# Pseudomonas aeruginosa PA14_16390 Putative glucose-methanol-choline oxidoreductase

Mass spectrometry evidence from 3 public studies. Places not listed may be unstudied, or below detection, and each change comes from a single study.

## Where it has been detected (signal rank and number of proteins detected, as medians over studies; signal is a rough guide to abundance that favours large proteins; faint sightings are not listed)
  pellicle biofilm  no. 900 of 1800 (1 study)
  cultured cells  no. 1500 of 2500 (2 studies, 1000 to 1900)

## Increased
  6 h vs 1 h of growth, in Pseudomonas aeruginosa PA14 liquid cultures: 1.5-fold (n=4)
  10 h vs 1 h of growth, in Pseudomonas aeruginosa PA14 liquid cultures: 1.5-fold (n=4)